== Flavobacterium johnsoniae Fjoh_1311 (Outer membrane protein beta-barrel domain-containing protein) ==

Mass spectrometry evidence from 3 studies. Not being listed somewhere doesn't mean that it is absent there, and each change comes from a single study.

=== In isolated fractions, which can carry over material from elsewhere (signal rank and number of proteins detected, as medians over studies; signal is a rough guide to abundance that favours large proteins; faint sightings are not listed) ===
• cultured cells, outer membrane; no. 9 of 1800 (1 study)
• cultured cells, membranes; no. 100 of 1700 (2 studies, 64 to 140)
• cultured cells, soluble fraction; no. 160 of 2400 (1 study)
• cultured cells, culture medium; no. 190 of 1200 (1 study)

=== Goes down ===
• BamA depletion (aTC removed 6 h) vs BamA induced (with aTC) [membranes of Flavobacterium johnsoniae UW101 bamA depletion strain grown in CYE medium]: 2.6-fold (n=3)